== Escherichia coli Flagellar protein FliO (fliO) ==

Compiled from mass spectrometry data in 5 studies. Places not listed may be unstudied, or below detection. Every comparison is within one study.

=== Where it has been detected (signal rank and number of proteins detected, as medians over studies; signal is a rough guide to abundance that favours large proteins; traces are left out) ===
• cultured cells: rank 1300 of 2300 (4 studies, 980 to 1500)

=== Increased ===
• hfq deletion vs wild type [Escherichia coli K-12 MG1655 cells grown in Gutnick minimal medium and nitrogen-starved for 24 h]: 4.9-fold (n=3)

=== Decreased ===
• tolC ybjP double deletion vs wild type, exponential phase [Escherichia coli BW25113 cells grown in Mueller Hinton broth, exponential phase]: quantified only in WT exponential (n=3)
• tolC ybjP double deletion vs wild type, stationary phase [Escherichia coli BW25113 cells grown in Mueller Hinton broth, stationary phase]: quantified only in WT stationary (n=3)